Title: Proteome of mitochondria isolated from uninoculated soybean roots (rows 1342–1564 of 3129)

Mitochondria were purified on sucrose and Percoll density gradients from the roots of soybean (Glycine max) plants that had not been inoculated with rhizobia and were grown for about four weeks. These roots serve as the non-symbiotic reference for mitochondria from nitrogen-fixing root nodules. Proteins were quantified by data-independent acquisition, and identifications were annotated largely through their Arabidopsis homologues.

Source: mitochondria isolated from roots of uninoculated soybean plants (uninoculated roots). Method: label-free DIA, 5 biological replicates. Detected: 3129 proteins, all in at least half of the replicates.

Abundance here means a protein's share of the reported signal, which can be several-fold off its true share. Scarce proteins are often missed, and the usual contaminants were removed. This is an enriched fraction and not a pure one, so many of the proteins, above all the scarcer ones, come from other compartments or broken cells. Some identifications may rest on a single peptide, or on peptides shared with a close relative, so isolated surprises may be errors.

symbol	protein name	organism	share (ppm)	seen in	usual location
Q40316	Vestitone reductase	Medicago sativa	31	5/5	
CCT8	T-complex protein 1 subunit theta	Arabidopsis thaliana	31	5/5	cytoplasm
At4g28440	Uncharacterized protein At4g28440	Arabidopsis thaliana	31	5/5	
RRA3	Arabinosyltransferase RRA3	Arabidopsis thaliana	31	5/5	Golgi
CPK1	Calcium-dependent protein kinase 1	Oryza sativa	31	5/5	membrane
CHY1	3-hydroxyisobutyryl-CoA hydrolase 1	Arabidopsis thaliana	31	5/5	peroxisome
ADT3	Arogenate dehydratase 3, chloroplastic	Arabidopsis thaliana	31	5/5	plastid and chloroplast
VPS2.1	Vacuolar protein sorting-associated protein 2 homolog 1	Arabidopsis thaliana	31	5/5	endosome
EDS1	Protein EDS1L	Arabidopsis thaliana	31	5/5	nucleus and cytoplasm
TTL	Uric acid degradation bifunctional protein TTL	Arabidopsis thaliana	31	5/5	cell membrane and peroxisome
GSVIVT00037159001	Peroxidase 5	Vitis vinifera	31	5/5	secreted
HMGA	HMG-Y-related protein A	Arabidopsis thaliana	31	5/5	nucleus and nucleolus
ISPG	4-hydroxy-3-methylbut-2-en-1-yl diphosphate synthase (ferredoxin), chloroplastic	Arabidopsis thaliana	30	5/5	plastid and chloroplast
FCLY	Farnesylcysteine lyase	Arabidopsis thaliana	30	5/5	lysosome
TOC159	Translocase of chloroplast 159, chloroplastic	Arabidopsis thaliana	30	5/5	plastid and chloroplast
YKT61	VAMP-like protein YKT61	Arabidopsis thaliana	30	5/5	cell membrane
TOL7	TOM1-like protein 7	Arabidopsis thaliana	30	5/5	membrane
TIM23-1	Mitochondrial import inner membrane translocase subunit TIM23-1	Arabidopsis thaliana	30	5/5	mitochondrion
VPS35B	Vacuolar protein sorting-associated protein 35B	Arabidopsis thaliana	30	5/5	cytoplasm and endosome membrane
ECR	Very-long-chain enoyl-CoA reductase	Arabidopsis thaliana	30	5/5	endoplasmic reticulum
At5g05010	Coatomer subunit delta	Arabidopsis thaliana	30	5/5	cytoplasm and Golgi
SKD1	Protein SUPPRESSOR OF K(+) TRANSPORT GROWTH DEFECT 1	Arabidopsis thaliana	30	5/5	cytoplasm and nucleus
ARGF	Ornithine carbamoyltransferase, chloroplastic	Pisum sativum	30	5/5	plastid and chloroplast
Os12g0623900	5-methyltetrahydropteroyltriglutamate--homocysteine methyltransferase 1	Oryza sativa	30	5/5	cytoplasm and cytosol
ENO1	Enolase 1, chloroplastic	Arabidopsis thaliana	30	5/5	plastid and chloroplast
NUDT26	Nudix hydrolase 26, chloroplastic	Arabidopsis thaliana	30	5/5	plastid and chloroplast
TIF3K1	Eukaryotic translation initiation factor 3 subunit K	Oryza sativa	30	5/5	cytoplasm
ATJ10	Chaperone protein dnaJ 10	Arabidopsis thaliana	30	5/5	
At2g20280	Zinc finger CCCH domain-containing protein 21	Arabidopsis thaliana	30	5/5	
At4g22300	Probable carboxylesterase SOBER1-like	Arabidopsis thaliana	30	5/5	
UPP	Uracil phosphoribosyltransferase	Nicotiana tabacum	30	5/5	
DEGP1	Protease Do-like 1, chloroplastic	Arabidopsis thaliana	30	5/5	plastid and chloroplast
PBA1	Proteasome subunit beta type-6	Arabidopsis thaliana	30	5/5	cytoplasm and nucleus
GPX5	Probable glutathione peroxidase 5	Arabidopsis thaliana	30	5/5	cell membrane
SYT5	Synaptotagmin-5	Arabidopsis thaliana	30	5/5	membrane
HOP2	Hsp70-Hsp90 organizing protein 2	Arabidopsis thaliana	30	4/5	cytoplasm and nucleus
AIR3	Subtilisin-like protease SBT5.3	Arabidopsis thaliana	30	5/5	secreted and cell wall
PERK1	Proline-rich receptor-like protein kinase PERK1	Arabidopsis thaliana	30	5/5	cell membrane
HSK	Homoserine kinase	Arabidopsis thaliana	30	5/5	plastid and chloroplast
At5g09450	Pentatricopeptide repeat-containing protein At5g09450, mitochondrial	Arabidopsis thaliana	29	5/5	mitochondrion
P55871	Eukaryotic translation initiation factor 2 subunit beta	Malus domestica	29	5/5	cytoplasm and cytosol
CYP83B1	Cytochrome P450 83B1	Arabidopsis thaliana	29	5/5	membrane
P4H10	Probable prolyl 4-hydroxylase 10	Arabidopsis thaliana	29	5/5	endoplasmic reticulum
RH3	DEAD-box ATP-dependent RNA helicase 3, chloroplastic	Arabidopsis thaliana	29	5/5	plastid and chloroplast
AP2M	AP-2 complex subunit mu	Arabidopsis thaliana	29	5/5	cell membrane and membrane
PAE1	Proteasome subunit alpha type-5	Glycine max	29	5/5	cytoplasm and nucleus
P21820	Triosephosphate isomerase, cytosolic	Coptis japonica	29	5/5	cytoplasm
RPN9A	26S proteasome non-ATPase regulatory subunit 13 homolog A	Arabidopsis thaliana	29	5/5	
MRS2-1	Magnesium transporter MRS2-1	Arabidopsis thaliana	29	5/5	membrane
RPL23A	Large ribosomal subunit protein uL23	Daucus carota	29	5/5	
KIN13B	Kinesin-like protein KIN-13B	Arabidopsis thaliana	29	3/5	
At4g16580	Probable protein phosphatase 2C 55	Arabidopsis thaliana	29	5/5	
EBF1	EIN3-binding F-box protein 1	Arabidopsis thaliana	29	5/5	nucleus
AG1	Arginase	Glycine max	29	5/5	
At2g45750	Probable methyltransferase PMT16	Arabidopsis thaliana	29	5/5	endoplasmic reticulum
VLN2	Villin-2	Arabidopsis thaliana	29	5/5	cytoplasm and cytoskeleton
CYP72A15	Cytochrome P450 72A15	Arabidopsis thaliana	29	5/5	membrane
HIDH	2-hydroxyisoflavanone dehydratase	Glycine max	29	5/5	
Q41001	Blue copper protein	Pisum sativum	29	5/5	
OsI_031067	Probable 6-phosphogluconolactonase 4, chloroplastic	Oryza sativa	29	5/5	plastid and chloroplast
At3g50280	Uncharacterized acetyltransferase At3g50280	Arabidopsis thaliana	29	5/5	
LPAT2	1-acyl-sn-glycerol-3-phosphate acyltransferase 2	Brassica napus	29	5/5	endoplasmic reticulum
CGR2	Probable pectin methylesterase CGR2	Arabidopsis thaliana	29	5/5	Golgi
At1g11900	Pentatricopeptide repeat-containing protein At1g11900	Arabidopsis thaliana	29	5/5	
CHLG	Chlorophyll synthase, chloroplastic	Arabidopsis thaliana	29	5/5	plastid and chloroplast
PIMT1	Protein-L-isoaspartate O-methyltransferase 1	Arabidopsis thaliana	29	5/5	cytoplasm
ANN4	Annexin D4	Arabidopsis thaliana	29	5/5	
RPP1C	Large ribosomal subunit protein P1y	Arabidopsis thaliana	29	5/5	
CYSD2	Bifunctional L-3-cyanoalanine synthase/cysteine synthase D2	Arabidopsis thaliana	29	5/5	cytoplasm
CYP98A2	Cytochrome P450 98A2	Glycine max	29	5/5	membrane
PEX22	Peroxisome biogenesis protein 22	Arabidopsis thaliana	29	5/5	peroxisome
XYL1	Alpha-xylosidase 1	Arabidopsis thaliana	29	5/5	secreted and cell wall
SBT1.7	Subtilisin-like protease SBT1.7	Arabidopsis thaliana	29	5/5	secreted and cell wall
PUB4	U-box domain-containing protein 4	Arabidopsis thaliana	29	5/5	
GTE1	Transcription factor GTE1	Arabidopsis thaliana	28	5/5	nucleus
DPMS1	Dolichol-phosphate mannosyltransferase subunit 1	Arabidopsis thaliana	28	5/5	endoplasmic reticulum
APT1	Adenine phosphoribosyltransferase 1, chloroplastic	Arabidopsis thaliana	28	5/5	plastid and chloroplast
RH20	DEAD-box ATP-dependent RNA helicase 20	Arabidopsis thaliana	28	5/5	nucleus
LACS4	Long chain acyl-CoA synthetase 4	Arabidopsis thaliana	28	5/5	
P13087	Miraculin	Synsepalum dulcificum	28	5/5	
RECA	DNA repair protein recA homolog 1, chloroplastic	Arabidopsis thaliana	28	5/5	plastid and chloroplast
At1g68650	GDT1-like protein 5	Arabidopsis thaliana	28	5/5	membrane
RASI	Alpha-amylase/subtilisin inhibitor	Oryza sativa	28	4/5	
Q945F4	Eukaryotic translation initiation factor 5A-2	Medicago sativa	28	5/5	
At1g30760	Monolignol oxidoreductase AtBBE-like 13	Arabidopsis thaliana	28	5/5	secreted and cell wall
At5g08565	Transcription elongation factor SPT4 homolog 1	Arabidopsis thaliana	28	5/5	nucleus
EDD1	Glycine--tRNA ligase, chloroplastic/mitochondrial 2	Arabidopsis thaliana	28	5/5	plastid and chloroplast
At1g71060	Pentatricopeptide repeat-containing protein At1g71060, mitochondrial	Arabidopsis thaliana	28	4/5	mitochondrion
PEX14	Peroxisomal membrane protein PEX14	Arabidopsis thaliana	28	5/5	peroxisome
ADT6	Arogenate dehydratase/prephenate dehydratase 6, chloroplastic	Arabidopsis thaliana	28	5/5	plastid and chloroplast
EIF5	Eukaryotic translation initiation factor 5	Phaseolus vulgaris	28	5/5	
ISPH	4-hydroxy-3-methylbut-2-enyl diphosphate reductase, chloroplastic	Arabidopsis thaliana	28	5/5	plastid and chloroplast
CYB561B	Transmembrane ascorbate ferrireductase 2	Arabidopsis thaliana	28	5/5	membrane
EXO	Protein EXORDIUM	Arabidopsis thaliana	28	5/5	secreted and extracellular space
PCMP-H63	Pentatricopeptide repeat-containing protein At4g32450, mitochondrial	Arabidopsis thaliana	28	5/5	mitochondrion
CKA4	Casein kinase II subunit alpha-4, chloroplastic	Arabidopsis thaliana	28	5/5	plastid and chloroplast
SMD3B	Small nuclear ribonucleoprotein SmD3b	Arabidopsis thaliana	28	5/5	cytoplasm and cytosol
PES2	Phytyl ester synthase 2, chloroplastic	Arabidopsis thaliana	28	5/5	plastid and chloroplast
CLPB3	Chaperone protein ClpB3, chloroplastic	Arabidopsis thaliana	28	5/5	plastid and chloroplast
CCT5	T-complex protein 1 subunit epsilon	Arabidopsis thaliana	28	5/5	cytoplasm
SEC6	Exocyst complex component SEC6	Arabidopsis thaliana	28	5/5	cytoplasm and cytosol
IRL7	Plant intracellular Ras-group-related LRR protein 7	Oryza sativa	28	5/5	
XTH26	Probable xyloglucan endotransglucosylase/hydrolase protein 26	Arabidopsis thaliana	28	5/5	secreted and cell wall
TWN2	Valine--tRNA ligase, mitochondrial 1	Arabidopsis thaliana	28	5/5	mitochondrion and cytoplasm
MSSP2	Monosaccharide-sensing protein 2	Arabidopsis thaliana	28	5/5	vacuole
At1g26850	Probable methyltransferase PMT2	Arabidopsis thaliana	28	5/5	Golgi
AP17	AP-2 complex subunit sigma	Arabidopsis thaliana	28	5/5	cell membrane and membrane
MUR4	UDP-arabinose 4-epimerase 1	Arabidopsis thaliana	27	5/5	Golgi
VHA-H	V-type proton ATPase subunit H	Arabidopsis thaliana	27	5/5	vacuole
TIM22-1	Mitochondrial import inner membrane translocase subunit TIM22-1	Arabidopsis thaliana	27	5/5	mitochondrion
PURKE	Phosphoribosylaminoimidazole carboxylase, chloroplastic	Vigna aconitifolia	27	5/5	plastid and chloroplast
RNS3	Ribonuclease 3	Arabidopsis thaliana	27	5/5	
CYP72A154	11-oxo-beta-amyrin 30-oxidase	Glycyrrhiza uralensis	27	5/5	membrane
HPAT1	Hydroxyproline O-arabinosyltransferase 1	Arabidopsis thaliana	27	5/5	Golgi
SH3P3	SH3 domain-containing protein 3	Arabidopsis thaliana	27	5/5	cytoplasmic vesicle and clathrin-coated vesicle
ABC1K7	Protein ACTIVITY OF BC1 COMPLEX KINASE 7, chloroplastic	Arabidopsis thaliana	27	5/5	plastid and chloroplast
YSL6	Probable metal-nicotianamine transporter YSL6	Arabidopsis thaliana	27	5/5	membrane
Q43793	Glucose-6-phosphate 1-dehydrogenase, chloroplastic	Nicotiana tabacum	27	5/5	plastid and chloroplast
FTIP1	FT-interacting protein 1	Arabidopsis thaliana	27	5/5	endoplasmic reticulum and cell junction
MSBP1	Membrane steroid-binding protein 1	Oryza sativa	27	5/5	cell membrane
LECRK91	L-type lectin-domain containing receptor kinase IX.1	Arabidopsis thaliana	27	5/5	cell membrane
PME3	Pectinesterase/pectinesterase inhibitor 3	Arabidopsis thaliana	27	5/5	secreted and extracellular space
P4H7	Probable prolyl 4-hydroxylase 7	Arabidopsis thaliana	27	5/5	endoplasmic reticulum
CYB561C	Probable transmembrane ascorbate ferrireductase 3	Arabidopsis thaliana	27	5/5	membrane
ISPD	2-C-methyl-D-erythritol 4-phosphate cytidylyltransferase, chloroplastic	Oryza sativa	27	5/5	plastid and chloroplast
DER1	Derlin-1	Arabidopsis thaliana	27	5/5	endoplasmic reticulum
At5g49770	Probable leucine-rich repeat receptor-like protein kinase At5g49770	Arabidopsis thaliana	27	5/5	membrane
GMII	Alpha-mannosidase 2	Arabidopsis thaliana	27	5/5	Golgi
SERGT1	Peptidyl serine alpha-galactosyltransferase	Arabidopsis thaliana	27	5/5	endoplasmic reticulum
GmSGT3	Soyasaponin III rhamnosyltransferase	Glycine max	27	5/5	
ABCG11	ABC transporter G family member 11	Arabidopsis thaliana	27	5/5	cell membrane
IPT9	tRNA dimethylallyltransferase 9	Arabidopsis thaliana	27	5/5	cytoplasm
SYP51	Syntaxin-51	Arabidopsis thaliana	27	5/5	Golgi and prevacuolar compartment membrane
NPC4	Non-specific phospholipase C4	Arabidopsis thaliana	27	5/5	cell membrane
NUDT15	Nudix hydrolase 15, mitochondrial	Arabidopsis thaliana	27	5/5	mitochondrion
At4g12130	Putative transferase At4g12130, mitochondrial	Arabidopsis thaliana	27	5/5	mitochondrion
PRP8A	Pre-mRNA-processing-splicing factor 8A	Arabidopsis thaliana	27	5/5	nucleus
CCT2	T-complex protein 1 subunit beta	Arabidopsis thaliana	27	5/5	cytoplasm
P22589	Polyubiquitin	Phytophthora infestans	27	5/5	cytoplasm and nucleus
FACE1	CAAX prenyl protease 1 homolog	Arabidopsis thaliana	27	5/5	endoplasmic reticulum
RHM1	Trifunctional UDP-glucose 4,6-dehydratase/UDP-4-keto-6-deoxy-D-glucose 3,5-epimerase/UDP-4-keto-L-rhamnose-reductase RHM1	Arabidopsis thaliana	27	5/5	cytoplasm and cytosol
SODCP	Superoxide dismutase [Cu-Zn], chloroplastic	Pisum sativum	26	5/5	plastid and chloroplast
TAF15B	Transcription initiation factor TFIID subunit 15b	Arabidopsis thaliana	26	5/5	nucleus
HD6	Casein kinase II subunit alpha-2	Oryza sativa	26	5/5	cytoplasm
PHOS34	Universal stress protein PHOS34	Arabidopsis thaliana	26	5/5	plastid and chloroplast
BT1	Adenine nucleotide transporter BT1, chloroplastic/mitochondrial	Arabidopsis thaliana	26	5/5	plastid and chloroplast
SEC13B	Protein transport protein SEC13 homolog B	Arabidopsis thaliana	26	5/5	Golgi and endoplasmic reticulum
PUR3	Phosphoribosylglycinamide formyltransferase, chloroplastic	Vigna unguiculata	26	5/5	plastid and chloroplast
GRP-1	Glycine-rich cell wall structural protein 1	Petunia hybrida	26	5/5	secreted and cell wall
FTSH2	ATP-dependent zinc metalloprotease FTSH 2, chloroplastic	Oryza sativa	26	5/5	plastid and chloroplast
DXR	1-deoxy-D-xylulose 5-phosphate reductoisomerase, chloroplastic	Arabidopsis thaliana	26	5/5	plastid and chloroplast
DAP	LL-diaminopimelate aminotransferase, chloroplastic	Arabidopsis thaliana	26	5/5	plastid and chloroplast
PGD2	6-phosphogluconate dehydrogenase, decarboxylating 2	Arabidopsis thaliana	26	5/5	cytoplasm and cytosol
FG3	UDP-glycosyltransferase 79B30	Glycine max	26	5/5	
IRL5	Plant intracellular Ras-group-related LRR protein 5	Oryza sativa	26	5/5	
FAX3	Protein FATTY ACID EXPORT 3, chloroplastic	Arabidopsis thaliana	26	5/5	plastid and chloroplast
FTSH	ATP-dependent zinc metalloprotease FTSH, chloroplastic	Medicago sativa	26	5/5	plastid and chloroplast
CAND1	Cullin-associated NEDD8-dissociated protein 1	Arabidopsis thaliana	26	5/5	
OEP80	Outer envelope protein 80, chloroplastic	Arabidopsis thaliana	26	5/5	plastid and chloroplast
AGD8	Probable ADP-ribosylation factor GTPase-activating protein AGD8	Arabidopsis thaliana	26	5/5	
UBA2C	UBP1-associated protein 2C	Arabidopsis thaliana	26	5/5	nucleus
NUDT14	Nudix hydrolase 14, chloroplastic	Arabidopsis thaliana	26	5/5	plastid and chloroplast
At5g67130	PI-PLC X domain-containing protein At5g67130	Arabidopsis thaliana	26	5/5	cell membrane
PAT22	Probable protein S-acyltransferase 22	Arabidopsis thaliana	26	5/5	cell membrane and cytoplasmic vesicle membrane
EDA2	Probable serine protease EDA2	Arabidopsis thaliana	26	5/5	secreted
PYL1	Abscisic acid receptor PYL1	Arabidopsis thaliana	26	5/5	cytoplasm and nucleus
P21747	Embryonic abundant protein USP92	Vicia faba	26	5/5	
CBF5	H/ACA ribonucleoprotein complex subunit 4	Arabidopsis thaliana	26	5/5	nucleus and nucleolus
CSI1	Protein CELLULOSE SYNTHASE INTERACTIVE 1	Arabidopsis thaliana	26	5/5	cell membrane and Golgi
MTACP1	Acyl carrier protein 1, mitochondrial	Arabidopsis thaliana	26	5/5	mitochondrion
P28002	Caffeic acid 3-O-methyltransferase	Medicago sativa	26	5/5	
ASB2	Anthranilate synthase beta subunit 2, chloroplastic	Arabidopsis thaliana	26	5/5	plastid and chloroplast
NAP1;3	Nucleosome assembly protein 1;3	Nicotiana tabacum	26	5/5	nucleus and cytoplasm
TOM6	Mitochondrial import receptor subunit TOM6 homolog	Arabidopsis thaliana	26	5/5	mitochondrion
At1g71180	Probable 3-hydroxyisobutyrate dehydrogenase-like 3, mitochondrial	Arabidopsis thaliana	26	5/5	mitochondrion
GFA2	Chaperone protein dnaJ GFA2, mitochondrial	Arabidopsis thaliana	26	5/5	mitochondrion
At2g30780	Pentatricopeptide repeat-containing protein At2g30780	Arabidopsis thaliana	26	5/5	
PGIC	Glucose-6-phosphate isomerase, cytosolic	Oenothera sinuata	26	5/5	cytoplasm
S2	Ribonuclease S-2	Antirrhinum hispanicum	26	5/5	secreted and extracellular space
RPN12A	26S proteasome non-ATPase regulatory subunit 8 homolog A	Arabidopsis thaliana	26	5/5	
RER1B	Protein RER1B	Arabidopsis thaliana	26	5/5	membrane
TSB2	Tryptophan synthase beta chain 2, chloroplastic	Arabidopsis thaliana	26	5/5	plastid and chloroplast
P12412	Vignain	Vigna mungo	26	5/5	endoplasmic reticulum and vacuole
SR34	Serine/arginine-rich-splicing factor SR34	Arabidopsis thaliana	26	5/5	nucleus and nucleoplasm
DAPF	Diaminopimelate epimerase, chloroplastic	Arabidopsis thaliana	26	5/5	plastid and chloroplast
LECRKS5	Probable L-type lectin-domain containing receptor kinase S.5	Arabidopsis thaliana	25	5/5	cell membrane
At4g24290	MACPF domain-containing protein At4g24290	Arabidopsis thaliana	25	5/5	
RZ1C	Glycine-rich RNA-binding protein RZ1C	Arabidopsis thaliana	25	5/5	nucleus
P22418	Fructose-1,6-bisphosphatase, chloroplastic	Spinacia oleracea	25	5/5	plastid and chloroplast
PLC6	Phosphoinositide phospholipase C 6	Arabidopsis thaliana	25	5/5	cell membrane
EDR2	Protein ENHANCED DISEASE RESISTANCE 2	Arabidopsis thaliana	25	5/5	endoplasmic reticulum and cell membrane
GRP1	Glycine-rich RNA-binding protein 1	Sorghum bicolor	25	5/5	
CLPP6	ATP-dependent Clp protease proteolytic subunit 6, chloroplastic	Arabidopsis thaliana	25	5/5	plastid and chloroplast
PXC2	Leucine-rich repeat receptor-like protein kinase PXC2	Arabidopsis thaliana	25	5/5	cell membrane
CHI1A	Chalcone--flavanone isomerase 1A	Glycine max	25	5/5	
XI-2	Myosin-6	Arabidopsis thaliana	25	5/5	cytoplasm
P4H4	Probable prolyl 4-hydroxylase 4	Arabidopsis thaliana	25	5/5	endoplasmic reticulum
DNAJ1	DnaJ protein homolog	Cucumis sativus	25	5/5	cell membrane
PYRE-F	Uridine 5'-monophosphate synthase	Arabidopsis thaliana	25	5/5	
KAS	3-oxoacyl-[acyl-carrier-protein] synthase, mitochondrial	Arabidopsis thaliana	25	5/5	mitochondrion
PSAF	Photosystem I reaction center subunit III, chloroplastic	Arabidopsis thaliana	25	5/5	plastid and chloroplast
At4g29180	Probable LRR receptor-like serine/threonine-protein kinase At4g29180	Arabidopsis thaliana	25	5/5	membrane
GLC1	Glucan endo-1,3-beta-glucosidase	Triticum aestivum	25	5/5	
Q42954	Pyruvate kinase, cytosolic isozyme	Nicotiana tabacum	25	5/5	cytoplasm
VPS53	Vacuolar protein sorting-associated protein 53 A	Arabidopsis thaliana	25	5/5	cytoplasm and Golgi
P80030	Enoyl-[acyl-carrier-protein] reductase [NADH], chloroplastic	Brassica napus	25	5/5	plastid and chloroplast
ABCG8	ABC transporter G family member 8	Arabidopsis thaliana	25	3/5	membrane
POX2	Proline dehydrogenase 2, mitochondrial	Arabidopsis thaliana	25	5/5	mitochondrion
DAW1	Dynein assembly factor with WD repeat domains 1	Chlamydomonas reinhardtii	25	5/5	cytoplasm and cytoskeleton
PRS1	Ribose-phosphate pyrophosphokinase 1, chloroplastic	Arabidopsis thaliana	25	5/5	plastid and chloroplast
STY46	Serine/threonine-protein kinase STY46	Arabidopsis thaliana	25	5/5	cytoplasm and cytosol
CDC5	Cell division cycle 5-like protein	Arabidopsis thaliana	25	5/5	nucleus
NRS/ER	Bifunctional dTDP-4-dehydrorhamnose 3,5-epimerase/dTDP-4-dehydrorhamnose reductase	Arabidopsis thaliana	25	5/5	
UPF1	Regulator of nonsense transcripts 1 homolog	Arabidopsis thaliana	25	5/5	cytoplasm and p-body
ER-ANT1	ADP,ATP carrier protein ER-ANT1	Arabidopsis thaliana	25	5/5	endoplasmic reticulum
DEX1	Protein DEFECTIVE IN EXINE FORMATION 1	Arabidopsis thaliana	25	5/5	cell membrane
VPS24-1	Vacuolar protein sorting-associated protein 24 homolog 1	Arabidopsis thaliana	25	5/5	endosome
Xyl2	Beta-xylosidase/alpha-L-arabinofuranosidase 2	Medicago sativa	25	5/5	secreted and extracellular space
HPAT3	Hydroxyproline O-arabinosyltransferase 3	Arabidopsis thaliana	25	5/5	Golgi
PPC4	Phosphoenolpyruvate carboxylase 4	Arabidopsis thaliana	25	5/5	cytoplasm
HMA5	Probable copper-transporting ATPase HMA5	Arabidopsis thaliana	25	5/5	membrane
PPC1	Phosphoenolpyruvate carboxylase	Solanum tuberosum	25	5/5	cytoplasm
psaD	Photosystem I reaction center subunit II, chloroplastic	Cucumis sativus	25	5/5	plastid and chloroplast